Title: RHTO_00925 (peptidyl-tRNA hydrolase), Rhodotorula toruloides

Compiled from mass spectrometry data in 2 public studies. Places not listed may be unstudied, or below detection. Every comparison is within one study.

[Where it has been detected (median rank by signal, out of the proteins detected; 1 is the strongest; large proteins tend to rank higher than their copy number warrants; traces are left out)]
cultured cells [rank 1700 of 2800 (1 study)]

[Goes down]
Rhodotorula toruloides CBS 14 cells grown in batch bioreactor cultures under nitrogen limitation | xylose vs glucose as sole carbon source | 2.1x (n=3)
Rhodotorula toruloides cells grown on xylose in batch bioreactors | 168 h late stationary phase vs 48 h exponential phase | 1.8x (n=3)